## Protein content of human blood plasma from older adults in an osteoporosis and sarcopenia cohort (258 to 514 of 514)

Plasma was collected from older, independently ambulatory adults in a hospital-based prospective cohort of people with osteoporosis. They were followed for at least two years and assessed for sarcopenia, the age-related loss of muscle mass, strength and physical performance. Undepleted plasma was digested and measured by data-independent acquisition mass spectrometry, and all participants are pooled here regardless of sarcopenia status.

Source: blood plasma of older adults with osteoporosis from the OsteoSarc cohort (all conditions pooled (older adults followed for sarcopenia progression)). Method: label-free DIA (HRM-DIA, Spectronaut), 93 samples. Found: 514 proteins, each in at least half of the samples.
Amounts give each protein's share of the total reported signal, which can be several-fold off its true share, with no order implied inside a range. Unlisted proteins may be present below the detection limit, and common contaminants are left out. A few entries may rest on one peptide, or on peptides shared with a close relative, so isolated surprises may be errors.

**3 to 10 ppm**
Ig-like domain-containing protein (A0A0J9YY99); Double-stranded RNA-specific editase 1 (ADARB1); ALB; Carbohydrate sulfotransferase 9 (CHST9); Cystatin-C (CST3); Ficolin-2 (FCN2); Platelet glycoprotein Ib alpha chain (GP1BA); Immunoglobulin heavy constant delta (IGHD); Immunoglobulin kappa joining 1 (IGKJ1); Immunoglobulin kappa variable 1D-16 (IGKV1D-16); Probable non-functional immunoglobulin kappa variable 3-7 (IGKV3-7); Immunoglobulin lambda variable 3-21 (IGLV3-21); Immunoglobulin lambda variable 5-45 (IGLV5-45); Serum amyloid A-1 protein (SAA1); Solute carrier family 41 member 3 (SLC41A3); Secreted phosphoprotein 24 (SPP2); Thrombospondin-1 (THBS1).

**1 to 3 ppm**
Phospholipid-transporting ATPase ABCA1 (ABCA1); Agrin (AGRN); Fructose-bisphosphate aldolase B (ALDOB); Ankyrin repeat domain-containing protein 36C (ANKRD36C); Apolipoprotein C-IV (APOC4); Apolipoprotein F (APOF); Scavenger receptor cysteine-rich type 1 protein M130 (CD163); Cadherin-13 (CDH13); Cholesteryl ester transfer protein (CETP); Complement factor H-related protein 4 (CFHR4); Complement factor H-related protein 5 (CFHR5); Neural cell adhesion molecule L1-like protein (CHL1).
Collagen alpha-3(VI) chain (COL6A3); Neutrophil defensin 1 (DEFA1/DEFA3); Coagulation factor VII (F7); Frizzled-6 (FZD6); Glutamate receptor-interacting protein 1 (GRIP1); Heterogeneous nuclear ribonucleoprotein U-like protein 1 (HNRNPUL1); ICOS ligand (ICOSLG); Immunoglobulin heavy variable 3-21 (IGHV3-21); Immunoglobulin heavy variable 3-48 (IGHV3-48); Immunoglobulin heavy variable 3-53 (IGHV3-53); Immunoglobulin heavy variable 4-30-2 (IGHV4-30-2); Immunoglobulin kappa joining 4 (IGKJ4).
Immunoglobulin kappa variable 1-27 (IGKV1-27); Immunoglobulin lambda constant 3 (IGLC3); Immunoglobulin lambda variable 2-23 (IGLV2-23); Immunoglobulin lambda variable 3-16 (IGLV3-16); Immunoglobulin lambda variable 3-25 (IGLV3-25); Immunoglobulin lambda variable 3-27 (IGLV3-27); Immunoglobulin lambda variable 4-69 (IGLV4-69); Immunoglobulin lambda variable 7-46 (IGLV7-46); Inositol 1,4,5-triphosphate receptor associated 1 (IRAG1); Mediator of RNA polymerase II transcription subunit 30 (MED30); Procollagen C-endopeptidase enhancer 1 (PCOLCE); Polymeric immunoglobulin receptor (PIGR).
Inactive phospholipase C-like protein 1 (PLCL1); Serum paraoxonase/lactonase 3 (PON3); Endothelial protein C receptor (PROCR); Large ribosomal subunit protein uL5 (RPL11); Ribosomal L1 domain-containing protein 1 (RSL1D1); SATB homeobox 1 (SATB1); L-selectin (SELL); Choline transporter-like protein 3 (SLC44A3); Extracellular superoxide dismutase [Cu-Zn] (SOD3); StAR-related lipid transfer protein 13 (STARD13); Protein SGT1 homolog (SUGT1); Tenascin-X (TNXB).
Tetratricopeptide repeat protein 4 (TTC4); Ubiquitin B (UBB); von Willebrand factor A domain-containing protein 3A (VWA3A).

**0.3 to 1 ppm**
ABC-type oligopeptide transporter ABCB9 (ABCB9); A disintegrin and metalloproteinase with thrombospondin motifs 13 (ADAMTS13); Angiogenic factor with G patch and FHA domains 1 (AGGF1); Delta-1-pyrroline-5-carboxylate dehydrogenase, mitochondrial (ALDH4A1); Bridge-like lipid transfer protein family member 2 (BLTP2); Flavin reductase (NADPH) (BLVRB); ADP-ribosyl cyclase/cyclic ADP-ribose hydrolase 2 (BST1); Carbonic anhydrase 2 (CA2); VWFA and cache domain-containing protein 1 (CACHD1).
Catalase (CAT); Complement factor H-related protein 3 (CFHR3); H(+)/Cl(-) exchange transporter 6 (CLCN6); Collagen alpha-1(XVIII) chain (COL18A1); Collectin-11 (COLEC11); Cartilage acidic protein 1 (CRTAC1); Death-associated protein kinase 1 (DAPK1); Dopamine beta-hydroxylase (DBH); DENN domain-containing protein 5A (DENND5A).
Dynein axonemal heavy chain 12 (DNAH12); Dipeptidyl peptidase 4 (DPP4); Eukaryotic translation initiation factor 3 subunit C-like protein (EIF3CL/EIF3C); Glyceraldehyde-3-phosphate dehydrogenase (GAPDH); Heterogeneous nuclear ribonucleoprotein A3 (HNRNPA3); Endoplasmic reticulum chaperone BiP (HSPA5); Basement membrane-specific heparan sulfate proteoglycan core protein (HSPG2); Insulin-like growth factor 2 (IGF2); Insulin-like growth factor-binding protein 2 (IGFBP2).
Insulin-like growth factor-binding protein 6 (IGFBP6); Immunoglobulin heavy constant epsilon (IGHE); Immunoglobulin heavy variable 1-58 (IGHV1-58); Immunoglobulin heavy variable 1/OR15-9 (non-functional) (IGHV1OR15-9); Immunoglobulin heavy variable 4/OR15-8 (non-functional) (IGHV4OR15-8); Immunoglobulin kappa variable 1-12 (IGKV1-12/IGKV1D-12); Immunoglobulin lambda variable 2-14 (IGLV2-14); IQ domain-containing protein F3 (IQCF3); Immunoglobulin superfamily containing leucine-rich repeat protein (ISLR).
Kallikrein 1 (KLK1); Lysosome-associated membrane glycoprotein 1 (LAMP1); Plastin-2 (LCP1/PLS3); Prolow-density lipoprotein receptor-related protein 1 (LRP1); Leucine-rich repeat-containing protein 70 (LRRC70); Cell surface glycoprotein MUC18 (MCAM); Microfibril-associated glycoprotein 4 (MFAP4); Out at first protein homolog (OAF); Olfactory receptor 13G1 (OR13G1).
Ovochymase-1 (OVCH1); Prenylcysteine oxidase 1 (PCYOX1); Pleckstrin homology domain-containing family G member 4B (PLEKHG4B); Poliovirus receptor (PVR); Regulator of G-protein signaling 3 (RGS3); Protein S100-A8 (S100A8); Protein S100-A9 (S100A9); Serpin A11 (SERPINA11); Tuftelin-interacting protein 11 (TFIP11).
Metalloproteinase inhibitor 1 (TIMP1); Tetratricopeptide repeat protein 9C (TTC9C); Twinfilin-1 (TWF1); Vascular cell adhesion protein 1 (VCAM1).

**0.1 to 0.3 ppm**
Immunoglobulin V-set domain-containing protein (A0A0J9YW62); 2-amino-3-carboxymuconate-6-semialdehyde decarboxylase (ACMSD); Adenosine deaminase 2 (ADA2); Disintegrin and metalloproteinase domain-containing protein 2 (ADAM2); Adenylate cyclase type 6 (ADCY6); Protein AHNAK2 (AHNAK2); Ferroptosis suppressor protein 1 (AIFM2); Polyunsaturated fatty acid lipoxygenase ALOX15 (ALOX15); Pancreatic alpha-amylase (AMY2A/AMY1B/AMY1C/…); Angiopoietin-related protein 6 (ANGPTL6); Ankyrin repeat and MYND domain-containing protein 1 (ANKMY1); Ankyrin repeat domain-containing protein 36A (ANKRD36); Anthrax toxin receptor 2 (ANTXR2).
Ankyrin repeat and SOCS box protein 8 (ASB8); Activating signal cointegrator 1 complex subunit 2 (ASCC2); Sarcoplasmic/endoplasmic reticulum calcium ATPase 1 (ATP2A1/ATP2A2/ATP2A3); Plasma membrane calcium-transporting ATPase 2 (ATP2B2); BRI3-binding protein (BRI3BP); Uncharacterized protein C3orf85 (C3orf85); Coiled-coil domain containing 14 (CCDC14); Coiled-coil domain-containing protein 190 (CCDC190); Coiled-coil domain-containing protein 8 (CCDC8); Cadherin EGF LAG seven-pass G-type receptor 2 (CELSR2); Cilia- and flagella-associated protein 221 (CFAP221); Chondroitin sulfate glucuronyltransferase (CHPF2); Cartilage intermediate layer protein 2 (CILP2).
CAP-Gly domain-containing linker protein 1 (CLIP1); Protein cordon-bleu (COBL); Collagen alpha-1(XXVIII) chain (COL28A1); Cystatin-M (CST6); Di-N-acetylchitobiase (CTBS); Cathepsin D (CTSD); Cullin-9 (CUL9); C-X-C motif chemokine 9 (CXCL9); Diacylglycerol kinase beta (DGKB); Dynein axonemal heavy chain 14 (DNAH14); Dipeptidase 2 (DPEP2); ER degradation-enhancing alpha-mannosidase-like protein 3 (EDEM3); Autotaxin (ENPP2).
DNA repair endonuclease XPF (ERCC4); DNA excision repair protein ERCC-6-like 2 (ERCC6L2); Protein FAM83G (FAM83G); Low affinity immunoglobulin gamma Fc region receptor III-B (FCGR3B); Fibroleukin (FGL2); Forkhead-associated domain-containing protein 1 (FHAD1); Flavin-containing monooxygenase 1 (FMO3); Protein farnesyltransferase subunit beta (FNTB); Hepatocyte nuclear factor 3-beta (FOXA2); Forkhead box protein O1 (FOXO1); Gamma-glutamyl hydrolase (GGH); Glypican-3 (GPC3); G protein-coupled receptor kinase 4 (GRK4).
Hemoglobin subunit gamma-1 (HBG1); Heat shock transcription factor 1 (HSF1); Interferon-induced protein with tetratricopeptide repeats 2 (IFIT2); Insulin-like growth factor 1 receptor (IGF1R); Probable non-functional immunoglobulin heavy variable 3-38-3 (IGHV3-38-3); Immunoglobulin kappa variable 1D-43 (IGKV1D-43); Immunoglobulin lambda variable 3-12 (IGLV3-12); Immunoglobulin lambda variable 4-60 (IGLV4-60); Probable non-functional immunoglobulin lambda variable 5-48 (IGLV5-48); Immunoglobulin lambda variable 5-52 (IGLV5-52); Pro-interleukin-16 (IL16); Histone acetyltransferase (KAT7); Lysine-specific demethylase 3A (KDM3A).
[histone H3]-trimethyl-L-lysine(27) demethylase (KDM6A); Uncharacterized protein KIAA2012 (KIAA2012); Kinesin-like protein (KIF11); Lactase-like protein (LCTL); Galectin-3 (LGALS3); Putative uncharacterized protein encoded by LINC00587 (LINC00587); Lethal(2) giant larvae protein homolog 1 (LLGL1); Lipase maturation factor 2 (LMF2); Lipopolysaccharide-responsive and beige-like anchor protein (LRBA); Mannosyl-oligosaccharide 1,2-alpha-mannosidase IA (MAN1A1); Protein MFI (MFI); 72 kDa type IV collagenase (MMP2); Large ribosomal subunit protein uL15m (MRPL15).
Phosphatidylinositol-3-phosphate phosphatase MTMR1 (MTMR1); Bifunctional heparan sulfate N-deacetylase/N-sulfotransferase 3 (NDST3/NDST4); Na(+)/H(+) exchange regulatory cofactor NHE-RF4 (NHERF4); NHS actin remodeling regulator (NHS); Neuromedin-U receptor 2 (NMUR2); NUAK family SNF1-like kinase 1 (NUAK1); Olfactory receptor 51L1 (OR51L1); Polyadenylate-binding protein (PABPC1); PDZ domain-containing protein 8 (PDZD8); Xaa-Pro dipeptidase (PEPD); Profilin-1 (PFN1); Progesterone-induced-blocking factor 1 (PIBF1); Purine nucleoside phosphorylase (PNP).
Periostin (POSTN); POTE ankyrin domain family member E (POTEE); Peroxiredoxin-6 (PRDX6); Prostacyclin synthase (PTGIS); Pyrroline-5-carboxylate reductase 2 (PYCR2); Ras homolog family member T2 (RHOT2); Ribonuclease 4 (RNASE4); Pseudouridylate synthase RPUSD4, mitochondrial (RPUSD4); Probable proton-coupled zinc antiporter SLC30A3 (SLC30A3); Zinc transporter SLC39A7 (SLC39A7); Sarcolemmal membrane-associated protein (SLMAP); U5 small nuclear ribonucleoprotein 200 kDa helicase (SNRNP200); Signal peptide peptidase-like 2B (SPPL2B).
Spermatogenic leucine zipper protein 1 (SPZ1); Transcription elongation factor SPT6 (SUPT6H); Thrombospondin-4 (THBS4); Thimet oligopeptidase (THOP1); Tight junction protein ZO-3 (TJP3); Transmembrane protein 132B (TMEM132B); Tetratricopeptide repeat protein 28 (TTC28); Thioredoxin reductase 1, cytoplasmic (TXNRD1); Ubiquitin-associated and SH3 domain-containing protein B (UBASH3B); VAMP associated protein B and C (VAPB); Neurosecretory protein VGF (VGF); Villin-like protein (VILL); Pantetheinase (VNN1).
V-set and immunoglobulin domain-containing protein 1 (VSIG1); WD repeat and HMG-box DNA-binding protein 1 (WDHD1); Protein Wnt-16 (WNT16); Zinc finger protein 41 (ZNF41); Zinc finger protein 43 (ZNF43); Zinc finger protein 70 (ZNF70); Zinc finger protein 740 (ZNF740); Zinc finger protein 75D (ZNF75D).

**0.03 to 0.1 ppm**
ADAMTS-like protein 4 (ADAMTSL4); Cytoskeleton-associated protein 2-like (CKAP2L); Peroxiredoxin-1 (PRDX1/PRDX4); Semaphorin-3G (SEMA3G); Switching B cell complex subunit SWAP70 (SWAP70); Thyroid receptor-interacting protein 11 (TRIP11).